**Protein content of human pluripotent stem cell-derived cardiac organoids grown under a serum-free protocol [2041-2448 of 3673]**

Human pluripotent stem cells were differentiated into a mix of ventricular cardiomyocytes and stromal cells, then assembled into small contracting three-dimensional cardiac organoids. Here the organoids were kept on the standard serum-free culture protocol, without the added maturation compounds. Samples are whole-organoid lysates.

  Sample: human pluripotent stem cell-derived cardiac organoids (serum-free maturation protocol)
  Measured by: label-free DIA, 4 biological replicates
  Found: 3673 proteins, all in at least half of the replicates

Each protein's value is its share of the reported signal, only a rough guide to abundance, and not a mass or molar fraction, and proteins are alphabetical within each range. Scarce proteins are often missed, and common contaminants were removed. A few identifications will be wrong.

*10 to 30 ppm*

| Gene | Protein name |
| --- | --- |
| ABCD1 | ATP-binding cassette sub-family D member 1 |
| ABCD3 | ATP-binding cassette sub-family D member 3 |
| ABCF3 | ATP-binding cassette sub-family F member 3 |
| ABHD16A | Phosphatidylserine lipase ABHD16A |
| ACACA | Acetyl-CoA carboxylase 1 |
| ACBD3 | Golgi resident protein GCP60 |
| ACSS2 | Acetyl-coenzyme A synthetase, cytoplasmic |
| ACTR10 | Actin-related protein 10 |
| ADAMTS15 | A disintegrin and metalloproteinase with thrombospondin motifs 15 |
| ADSS1 | Adenylosuccinate synthetase isozyme 1 |
| AGPAT1 | 1-acyl-sn-glycerol-3-phosphate acyltransferase alpha |
| AHCYL1 | S-adenosylhomocysteine hydrolase-like protein 1 |
| AIP | AH receptor-interacting protein |
| ALDH16A1 | Aldehyde dehydrogenase family 16 member A1 |
| ALDH8A1 | 2-aminomuconic semialdehyde dehydrogenase |
| ANKFY1 | Rabankyrin-5 |
| APEH | Acylamino-acid-releasing enzyme |
| ARAF | Serine/threonine-protein kinase A-Raf |
| ARAP1 | Arf-GAP with Rho-GAP domain, ANK repeat and PH domain-containing protein 1 |
| ARFIP1 | Arfaptin-1 |
| ARGLU1 | Arginine and glutamate-rich protein 1 |
| ARHGAP35 | Rho GTPase-activating protein 35 |
| ARID3A | AT-rich interactive domain-containing protein 3A |
| ARL1 | ADP-ribosylation factor-like protein 1 |
| ARMC1 | Armadillo repeat-containing protein 1 |
| ARMCX2 | Armadillo repeat-containing X-linked protein 2 |
| ATP13A1 | Endoplasmic reticulum transmembrane helix translocase |
| ATP1B4 | Protein ATP1B4 |
| ATPAF1 | ATP synthase mitochondrial F1 complex assembly factor 1 |
| ATXN2L | Ataxin-2-like protein |
| BAZ1B | Tyrosine-protein kinase BAZ1B |
| BCAS2 | Pre-mRNA-splicing factor SPF27 |
| BCHE | Cholinesterase |
| BCKDK | Branched-chain alpha-ketoacid dehydrogenase kinase |
| BHMT | Betaine--homocysteine S-methyltransferase 1 |
| BRCC3 | Lys-63-specific deubiquitinase BRCC36 |
| BRD4 | Bromodomain-containing protein 4 |
| CACNB2 | Voltage-dependent L-type calcium channel subunit beta-2 |
| CAPG | Macrophage-capping protein |
| CAST | Calpastatin |
| CBFB | Core-binding factor subunit beta |
| CCN2 | CCN family member 2 |
| CD55 | Complement decay-accelerating factor |
| CDC5L | Cell division cycle 5-like protein |
| CDH13 | Cadherin-13 |
| CELF2 | CUGBP Elav-like family member 2 |
| CFI | Complement factor I |
| CHAMP1 | Chromosome alignment-maintaining phosphoprotein 1 |
| CHCHD1 | Small ribosomal subunit protein mS37 |
| CHID1 | Chitinase domain-containing protein 1 |
| CHST14 | Carbohydrate sulfotransferase 14 |
| CLTA | Clathrin light chain A |
| CMPK1 | UMP-CMP kinase |
| COASY | Bifunctional coenzyme A synthase |
| COL21A1 | Collagen alpha-1(XXI) chain |
| COL6A1 | Collagen alpha-1(VI) chain |
| COPS5 | COP9 signalosome complex subunit 5 |
| COPS7A | COP9 signalosome complex subunit 7a |
| COQ3 | Ubiquinone biosynthesis O-methyltransferase, mitochondrial |
| COQ5 | 2-methoxy-6-polyprenyl-1,4-benzoquinol methylase, mitochondrial |
| COQ6 | Ubiquinone biosynthesis monooxygenase COQ6, mitochondrial |
| COQ7 | NADPH-dependent 3-demethoxyubiquinone 3-hydroxylase, mitochondrial |
| CORO1C | Coronin-1C |
| CPSF1 | Cleavage and polyadenylation specificity factor subunit 1 |
| CPSF2 | Cleavage and polyadenylation specificity factor subunit 2 |
| CPSF3 | Cleavage and polyadenylation specificity factor subunit 3 |
| CPT1A | Carnitine O-palmitoyltransferase 1, liver isoform |
| CRELD1 | Protein disulfide isomerase CRELD1 |
| CRTAP | Cartilage-associated protein |
| CSK | Tyrosine-protein kinase CSK |
| CSTF1 | Cleavage stimulation factor subunit 1 |
| CTPS2 | CTP synthase 2 |
| CUL3 | Cullin-3 |
| CUL4B | Cullin-4B |
| CYFIP1 | Cytoplasmic FMR1-interacting protein 1 |
| CYRIB | CYFIP-related Rac1 interactor B |
| DCTN6 | Dynactin subunit 6 |
| DDRGK1 | DDRGK domain-containing protein 1 |
| DDT | D-dopachrome decarboxylase |
| DDX19A | ATP-dependent RNA helicase DDX19A |
| DDX50 | ATP-dependent RNA helicase DDX50 |
| DHCR24 | Delta(24)-sterol reductase |
| DHRS7 | Dehydrogenase/reductase SDR family member 7 |
| DNAJB1 | DnaJ homolog subfamily B member 1 |
| DNMT3A | DNA (cytosine-5)-methyltransferase 3A |
| DPY19L1 | Protein C-mannosyl-transferase DPY19L1 |
| DRAP1 | Dr1-associated corepressor |
| DUSP3 | Dual specificity protein phosphatase 3 |
| DUT | Deoxyuridine 5'-triphosphate nucleotidohydrolase, mitochondrial |
| DYNC1I2 | Cytoplasmic dynein 1 intermediate chain 2 |
| DYNC1LI2 | Cytoplasmic dynein 1 light intermediate chain 2 |
| DYNLT1 | Dynein light chain Tctex-type 1 |
| ECHDC1 | Ethylmalonyl-CoA decarboxylase |
| EEF1E1 | Eukaryotic translation elongation factor 1 epsilon-1 |
| EIF1AY/EIF1AX | Eukaryotic translation initiation factor 1A, Y-chromosomal |
| EIF2A | Eukaryotic translation initiation factor 2A |
| EIF3G | Eukaryotic translation initiation factor 3 subunit G |
| EIF3M | Eukaryotic translation initiation factor 3 subunit M |
| EMC2 | ER membrane protein complex subunit 2 |
| EMC8 | ER membrane protein complex subunit 8 |
| ENDOG | Endonuclease G, mitochondrial |
| ENG | Endoglin |
| ENO2 | Gamma-enolase |
| EPB41L2 | Band 4.1-like protein 2 |
| EPM2AIP1 | EPM2A-interacting protein 1 |
| EPPK1 | Epiplakin |
| EPS15L1 | Epidermal growth factor receptor substrate 15-like 1 |
| ERGIC3 | Endoplasmic reticulum-Golgi intermediate compartment protein 3 |
| ERI3 | ERI1 exoribonuclease 3 |
| ERLEC1 | Endoplasmic reticulum lectin 1 |
| EXOC2 | Exocyst complex component 2 |
| EXOC3 | Exocyst complex component 3 |
| EXOC4 | Exocyst complex component 4 |
| EXOC6B | Exocyst complex component 6B |
| FAH | Fumarylacetoacetase |
| FAM136A | Protein FAM136A |
| FAM3C | Protein FAM3C |
| FASTKD2 | FAST kinase domain-containing protein 2, mitochondrial |
| FASTKD5 | FAST kinase domain-containing protein 5, mitochondrial |
| FBLN2 | Fibulin-2 |
| FDFT1 | Squalene synthase |
| FKBP7 | Peptidyl-prolyl cis-trans isomerase FKBP7 |
| FLNB | Filamin-B |
| FNDC3A | Fibronectin type-III domain-containing protein 3A |
| FNTA | Protein farnesyltransferase/geranylgeranyltransferase type-1 subunit alpha |
| FREM1 | FRAS1-related extracellular matrix protein 1 |
| FSTL1 | Follistatin-related protein 1 |
| FTO | Alpha-ketoglutarate-dependent dioxygenase FTO |
| FTSJ3 | pre-rRNA 2'-O-ribose RNA methyltransferase FTSJ3 |
| FUCA2 | Plasma alpha-L-fucosidase |
| FUNDC2 | FUN14 domain-containing protein 2 |
| GALC | Galactocerebrosidase |
| GALE | UDP-glucose 4-epimerase |
| GALNT1 | Polypeptide N-acetylgalactosaminyltransferase 1 |
| GAPVD1 | GTPase-activating protein and VPS9 domain-containing protein 1 |
| GATB | Glutamyl-tRNA(Gln) amidotransferase subunit B, mitochondrial |
| GATD1 | Glutamine amidotransferase-like class 1 domain-containing protein 1 |
| GCAT | 2-amino-3-ketobutyrate coenzyme A ligase, mitochondrial |
| GET4 | Golgi to ER traffic protein 4 homolog |
| GFM2 | Ribosome-releasing factor 2, mitochondrial |
| GJA1 | Gap junction alpha-1 protein |
| GLYR1 | Cytokine-like nuclear factor N-PAC |
| GM2A | Ganglioside GM2 activator |
| GMFB | Glia maturation factor beta |
| GOLGA2 | Golgin subfamily A member 2 |
| GORASP2 | Golgi reassembly-stacking protein 2 |
| GPAA1 | GPI-anchor transamidase component GPAA1 |
| GPD1L | Glycerol-3-phosphate dehydrogenase 1-like protein |
| GPS1 | COP9 signalosome complex subunit 1 |
| GRAMD4 | GRAM domain-containing protein 4 |
| GSPT1 | Eukaryotic peptide chain release factor GTP-binding subunit ERF3A |
| GTF3C4 | General transcription factor 3C polypeptide 4 |
| GUF1 | Translation factor GUF1, mitochondrial |
| HAGH | Hydroxyacylglutathione hydrolase, mitochondrial |
| HCCS | Holocytochrome c-type synthase |
| HDGFL2 | Hepatoma-derived growth factor-related protein 2 |
| HPRT1 | Hypoxanthine-guanine phosphoribosyltransferase |
| HSPA14 | Heat shock 70 kDa protein 14 |
| IBA57 | Iron-sulfur cluster assembly factor IBA57, mitochondrial |
| IDI1 | Isopentenyl-diphosphate Delta-isomerase 1 |
| IK | Protein Red |
| IKBIP | Inhibitor of nuclear factor kappa-B kinase-interacting protein |
| IMP3 | U3 small nucleolar ribonucleoprotein protein IMP3 |
| IPO4 | Importin-4 |
| ITGA2 | Integrin alpha-2 |
| ITGA3 | Integrin alpha-3 |
| ITGB5 | Integrin beta-5 |
| ITPA | Inosine triphosphate pyrophosphatase |
| KANK2 | KN motif and ankyrin repeat domain-containing protein 2 |
| KDM1A | Lysine-specific histone demethylase 1A |
| KIDINS220 | Kinase D-interacting substrate of 220 kDa |
| KIF2A | Kinesin-like protein KIF2A |
| L2HGDH | L-2-hydroxyglutarate dehydrogenase, mitochondrial |
| LARP7 | La-related protein 7 |
| LARS2 | Leucine--tRNA ligase, mitochondrial |
| LAS1L | Ribosomal biogenesis protein LAS1L |
| LEO1 | RNA polymerase-associated protein LEO1 |
| LIG3 | DNA ligase 3 |
| LMOD1 | Leiomodin-1 |
| LMOD2 | Leiomodin-2 |
| LSM2 | U6 snRNA-associated Sm-like protein LSm2 |
| LSM6 | U6 snRNA-associated Sm-like protein LSm6 |
| MANBA | Beta-mannosidase |
| MAP1LC3B2/MAP1LC3B/MAP1LC3A | Microtubule-associated protein 1 light chain 3 beta 2 |
| MAP2K1 | Dual specificity mitogen-activated protein kinase kinase 1 |
| MAP2K6 | Dual specificity mitogen-activated protein kinase kinase 6 |
| MAP3K20 | Mitogen-activated protein kinase kinase kinase 20 |
| MAP7D1 | MAP7 domain-containing protein 1 |
| MAPRE3 | Microtubule-associated protein RP/EB family member 3 |
| MARCKS | Myristoylated alanine-rich C-kinase substrate |
| MECR | Enoyl-[acyl-carrier-protein] reductase, mitochondrial |
| METAP2 | Methionine aminopeptidase 2 |
| MFN1 | Mitofusin-1 |
| MICAL3 | [F-actin]-monooxygenase MICAL3 |
| MID1 | E3 ubiquitin-protein ligase Midline-1 |
| MPC2 | Mitochondrial pyruvate carrier 2 |
| MRE11 | Double-strand break repair protein MRE11 |
| MRPL14 | Large ribosomal subunit protein uL14m |
| MRPL20 | Large ribosomal subunit protein bL20m |
| MRPL28 | Large ribosomal subunit protein bL28m |
| MRPL42 | Large ribosomal subunit protein mL42 |
| MRPL55 | Large ribosomal subunit protein mL55 |
| MRPS18A | Large ribosomal subunit protein mL66 |
| MRPS30 | Large ribosomal subunit protein mL65 |
| MSH6 | DNA mismatch repair protein Msh6 |
| MTA1 | Metastasis-associated protein MTA1 |
| MTA2 | Metastasis-associated protein MTA2 |
| MTREX | Exosome RNA helicase MTR4 |
| MYADM | Myeloid-associated differentiation marker |
| MYDGF | Myeloid-derived growth factor |
| MYO18B | Unconventional myosin-XVIIIb |
| MYO1B | Unconventional myosin-Ib |
| MYZAP | Myocardial zonula adherens protein |
| NAA50 | N-alpha-acetyltransferase 50 |
| NAGA | Alpha-N-acetylgalactosaminidase |
| NARS2 | Asparaginyl-tRNA synthetase |
| NAV1 | Neuron navigator 1 |
| NCALD | Neurocalcin-delta |
| NCBP1 | Nuclear cap-binding protein subunit 1 |
| NCKAP1 | Nck-associated protein 1 |
| NCLN | BOS complex subunit NCLN |
| NCOA5 | Nuclear receptor coactivator 5 |
| NELFCD | Negative elongation factor C/D |
| NFS1 | Cysteine desulfurase |
| NIT2 | Omega-amidase NIT2 |
| NME3 | Nucleoside diphosphate kinase 3 |
| NOP2 | 28S rRNA (cytosine(4447)-C(5))-methyltransferase |
| NPLOC4 | Nuclear protein localization protein 4 homolog |
| NUBP2 | Cytosolic Fe-S cluster assembly factor NUBP2 |
| NUDC | Nuclear migration protein nudC |
| NUDCD1 | NudC domain-containing protein 1 |
| NUP133 | Nuclear pore complex protein Nup133 |
| NUP205 | Nuclear pore complex protein Nup205 |
| NUP43 | Nucleoporin Nup43 |
| NUP98 | Nuclear pore complex protein Nup98-Nup96 |
| NXF1 | Nuclear RNA export factor 1 |
| OAT | Ornithine aminotransferase, mitochondrial |
| OCIAD2 | OCIA domain-containing protein 2 |
| OLFML3 | Olfactomedin-like protein 3 |
| OS9 | Protein OS-9 |
| OSBPL8 | Oxysterol-binding protein-related protein 8 |
| OXA1L | Mitochondrial inner membrane protein OXA1L |
| P3H1 | Prolyl 3-hydroxylase 1 |
| PACS1 | Phosphofurin acidic cluster sorting protein 1 |
| PAK2 | Serine/threonine-protein kinase PAK 2 |
| PAK4 | Serine/threonine-protein kinase PAK 4 |
| PALS2 | Protein PALS2 |
| PAM | Peptidyl-glycine alpha-amidating monooxygenase |
| PAM16 | Mitochondrial import inner membrane translocase subunit TIM16 |
| PANK4 | 4'-phosphopantetheine phosphatase |
| PBRM1 | Protein polybromo-1 |
| PC | Pyruvate carboxylase, mitochondrial |
| PCBD1 | Pterin-4-alpha-carbinolamine dehydratase |
| PCDH7 | Protocadherin-7 |
| PCDHB2 | Protocadherin beta-2 |
| PDCD10 | Programmed cell death protein 10 |
| PDCD4 | Programmed cell death protein 4 |
| PDP1 | [Pyruvate dehydrogenase [acetyl-transferring]]-phosphatase 1, mitochondrial |
| PEF1 | Peflin |
| PET100 | Protein PET100 homolog, mitochondrial |
| PFDN5 | Prefoldin subunit 5 |
| PFDN6 | Prefoldin subunit 6 |
| PGP | Glycerol-3-phosphate phosphatase |
| PHF6 | PHD finger protein 6 |
| PIGK | GPI-anchor transamidase |
| PITPNB | Phosphatidylinositol transfer protein beta isoform |
| PLEKHA7 | Pleckstrin homology domain-containing family A member 7 |
| PLPBP | Pyridoxal phosphate homeostasis protein |
| PML | Protein PML |
| POGZ | Pogo transposable element with ZNF domain |
| PPAT | Amidophosphoribosyltransferase |
| PPME1 | Protein phosphatase methylesterase 1 |
| PPOX | Protoporphyrinogen oxidase |
| PPP2R5E | Serine/threonine-protein phosphatase 2A 56 kDa regulatory subunit epsilon isoform |
| PPP4C | Serine/threonine-protein phosphatase 4 catalytic subunit |
| PROB1 | Proline-rich basic protein 1 |
| PRPF31 | U4/U6 small nuclear ribonucleoprotein Prp31 |
| PRPF38B | Pre-mRNA-splicing factor 38B |
| PRPSAP2 | Phosphoribosyl pyrophosphate synthase-associated protein 2 |
| PRSS35 | Inactive serine protease 35 |
| PRUNE1 | Exopolyphosphatase PRUNE1 |
| PSMB7 | Proteasome subunit beta type-7 |
| PSME2 | Proteasome activator complex subunit 2 |
| PSME3 | Proteasome activator complex subunit 3 |
| PTBP2 | Polypyrimidine tract-binding protein 2 |
| PTPN1 | Tyrosine-protein phosphatase non-receptor type 1 |
| PTRHD1 | Putative peptidyl-tRNA hydrolase PTRHD1 |
| PUS1 | Pseudouridylate synthase 1 homolog |
| QRSL1 | Glutamyl-tRNA(Gln) amidotransferase subunit A, mitochondrial |
| RAB13 | Ras-related protein Rab-13 |
| RAB35 | Ras-related protein Rab-35 |
| RALGAPB | Ral GTPase-activating protein subunit beta |
| RBBP9 | Serine hydrolase RBBP9 |
| RBM10 | RNA-binding protein 10 |
| RBM20 | RNA-binding protein 20 |
| RBM25 | RNA-binding protein 25 |
| RBM26 | RNA-binding protein 26 |
| RBMS1 | RNA-binding motif, single-stranded-interacting protein 1 |
| RECQL | ATP-dependent DNA helicase Q1 |
| RFC4 | Replication factor C subunit 4 |
| RHEB | GTP-binding protein Rheb |
| RMND1 | Required for meiotic nuclear division protein 1 homolog |
| RNASEH2A | Ribonuclease H2 subunit A |
| RPIA | Ribose-5-phosphate isomerase |
| RPRD1A | Regulation of nuclear pre-mRNA domain-containing protein 1A |
| RRAS2 | Ras-related protein R-Ras2 |
| RRBP1 | Ribosome-binding protein 1 |
| RTCA | RNA 3'-terminal phosphate cyclase |
| RUFY1 | RUN and FYVE domain-containing protein 1 |
| SACS | Sacsin |
| SCYL1 | N-terminal kinase-like protein |
| SDCBP | Syntenin-1 |
| SDF4 | 45 kDa calcium-binding protein |
| SEC63 | Translocation protein SEC63 homolog |
| SELENOH | Selenoprotein H |
| SELENOT | Thioredoxin reductase-like selenoprotein T |
| SEMA3A | Semaphorin-3A |
| SEMA3C | Semaphorin-3C |
| SF1 | Splicing factor 1 |
| SFXN4 | Sideroflexin-4 |
| SGSH | N-sulphoglucosamine sulphohydrolase |
| SH3GL1 | Endophilin-A2 |
| SIGMAR1 | Sigma non-opioid intracellular receptor 1 |
| SKIC2 | Superkiller complex protein 2 |
| SKIC8 | Superkiller complex protein 8 |
| SLC12A7 | Solute carrier family 12 member 7 |
| SLC25A10 | Mitochondrial dicarboxylate carrier |
| SLK | STE20-like serine/threonine-protein kinase |
| SMARCA5 | SWI/SNF-related matrix-associated actin-dependent regulator of chromatin subfamily A member 5 |
| SMARCC1 | SWI/SNF complex subunit SMARCC1 |
| SMCHD1 | Structural maintenance of chromosomes flexible hinge domain-containing protein 1 |
| SMIM20 | Small integral membrane protein 20 |
| SNAP23 | Synaptosomal-associated protein 23 |
| SNAP29 | Synaptosomal-associated protein 29 |
| SNW1 | SNW domain-containing protein 1 |
| SNX1 | Sorting nexin-1 |
| SNX27 | Sorting nexin-27 |
| SORBS1 | Sorbin and SH3 domain-containing protein 1 |
| SORT1 | Sortilin |
| SPHKAP | A-kinase anchor protein SPHKAP |
| SPTLC1 | Serine palmitoyltransferase 1 |
| SRL | Sarcalumenin |
| SRM | Spermidine synthase |
| SRP54 | Signal recognition particle subunit SRP54 |
| SRP72 | Signal recognition particle subunit SRP72 |
| SRSF4 | Serine/arginine-rich splicing factor 4 |
| SSBP3 | Single-stranded DNA-binding protein 3 |
| STAG1 | Cohesin subunit SA-1 |
| STAM | Signal transducing adapter molecule 1 |
| STAT3 | Signal transducer and activator of transcription 3 |
| STAU1 | Double-stranded RNA-binding protein Staufen homolog 1 |
| STIM1 | Stromal interaction molecule 1 |
| STING1 | Stimulator of interferon genes protein |
| STRN3 | Striatin-3 |
| STXBP3 | Syntaxin-binding protein 3 |
| SUN2 | SUN domain-containing protein 2 |
| SUPV3L1 | ATP-dependent RNA helicase SUPV3L1, mitochondrial |
| TAMM41 | Phosphatidate cytidylyltransferase, mitochondrial |
| TBCD | Tubulin-specific chaperone D |
| TBCE | Tubulin-specific chaperone E |
| TCOF1 | Treacle protein |
| THSD4 | Thrombospondin type-1 domain-containing protein 4 |
| THY1 | Thy-1 membrane glycoprotein |
| TIGAR | Fructose-2,6-bisphosphatase TIGAR |
| TIPRL | TIP41-like protein |
| TJP2 | Tight junction protein 2 |
| TM7SF2 | Delta(14)-sterol reductase TM7SF2 |
| TMEM11 | Transmembrane protein 11, mitochondrial |
| TMEM126A | Transmembrane protein 126A |
| TMEM163 | Transmembrane protein 163 |
| TMEM192 | Transmembrane protein 192 |
| TMEM245 | Transmembrane protein 245 |
| TMTC3 | Protein O-mannosyl-transferase TMTC3 |
| TMX2 | Thioredoxin-related transmembrane protein 2 |
| TOLLIP | Toll-interacting protein |
| TRH | Pro-thyrotropin-releasing hormone |
| TRIM47 | E3 ubiquitin-protein ligase TRIM47 |
| TRIOBP | TRIO and F-actin-binding protein |
| TSC22D4 | TSC22 domain family protein 4 |
| TSG101 | Tumor susceptibility gene 101 protein |
| TTLL12 | Tubulin--tyrosine ligase-like protein 12 |
| TXLNA | Alpha-taxilin |
| TXNDC12 | Thioredoxin domain-containing protein 12 |
| UBE2N | Ubiquitin-conjugating enzyme E2 N |
| UBE2O | (E3-independent) E2 ubiquitin-conjugating enzyme |
| UBQLN2 | Ubiquilin-2 |
| UBQLN4 | Ubiquilin-4 |
| UCHL5 | Ubiquitin carboxyl-terminal hydrolase isozyme L5 |
| UFD1 | Ubiquitin recognition factor in ER-associated degradation protein 1 |
| UFL1 | E3 UFM1-protein ligase 1 |
| UMPS | Uridine 5'-monophosphate synthase |
| UQCC1 | Ubiquinol-cytochrome c reductase complex assembly factor 1 |
| USP10 | Ubiquitin carboxyl-terminal hydrolase 10 |
| USP7 | Ubiquitin carboxyl-terminal hydrolase 7 |
| USP9X | Ubiquitin carboxyl-terminal hydrolase 9X |
| VBP1 | Prefoldin subunit 3 |
| VPS4A | Vacuolar protein sorting-associated protein 4A |
| VSNL1 | Visinin-like protein 1 |
| WARS1 | Tryptophan--tRNA ligase, cytoplasmic |
| WASL | Actin nucleation-promoting factor WASL |
| WDR77 | Methylosome protein WDR77 |
| XPOT | Exportin-T |
| XRCC1 | DNA repair protein XRCC1 |
| YBX3 | Y-box-binding protein 3 |
| YY1/YY2 | Transcriptional repressor protein YY1 |
| ZMYM3 | Zinc finger MYM-type protein 3 |
| ZNF598 | E3 ubiquitin-protein ligase ZNF598 |
| ZYX | Zyxin |